Title: Cerebrospinal fluid primary metabolites in ME/CFS compared with adults without neurological disease

Myalgic encephalomyelitis/chronic fatigue syndrome (ME/CFS) is a disabling illness marked by long-lasting fatigue, worsening after exertion, poor sleep and cognitive problems. Its cause is unknown. Banked cerebrospinal fluid from lumbar punctures of people with ME/CFS was compared with fluid from age- and sex-matched adults without neurological disease. Polar metabolites were measured by gas chromatography–time-of-flight mass spectrometry.

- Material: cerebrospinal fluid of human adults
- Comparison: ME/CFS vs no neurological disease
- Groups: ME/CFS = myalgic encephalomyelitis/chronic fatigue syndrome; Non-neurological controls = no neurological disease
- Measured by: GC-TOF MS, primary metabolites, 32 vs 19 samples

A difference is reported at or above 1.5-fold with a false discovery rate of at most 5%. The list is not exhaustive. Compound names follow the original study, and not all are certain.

Of 91 compounds compared, none was higher and 1 lower in “ME/CFS” than in “Non-neurological controls”.

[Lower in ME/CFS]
Name	Factor	Same direction in	q
Mannose	1.7-fold	32/32	8e-05

Mannose is lower in ME/CFS. Mannose is a hexose that enters glycolysis and is used for protein glycosylation. Its level in cerebrospinal fluid largely follows blood levels, so diet and fasting state at sampling can also affect it.